== 6-phosphogluconate dehydrogenase, decarboxylating 2, chloroplastic (G6PGH2) in Oryza sativa ==

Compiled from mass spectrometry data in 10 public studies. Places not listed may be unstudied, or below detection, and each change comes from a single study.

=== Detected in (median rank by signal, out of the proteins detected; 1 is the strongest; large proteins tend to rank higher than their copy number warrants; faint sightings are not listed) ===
  leaf (Oryza sativa with Magnaporthe oryzae); rank 150 of 2300 (1 study)
  shoot (Oryza sativa with Rhizoctonia solani); rank 320 of 4300 (1 study)
  shoot; rank 340 of 4300 (1 study)
  cultured cells; rank 300 of 1900 (1 study)
  leaf; rank 650 of 6200 (7 studies, 91 to 2400)
  seed; rank 660 of 6000 (1 study)
  seedling; rank 1100 of 4200 (1 study)

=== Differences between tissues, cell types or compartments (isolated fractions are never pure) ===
  seed vs leaf — Oryza sativa — 4.3x lower (n=3)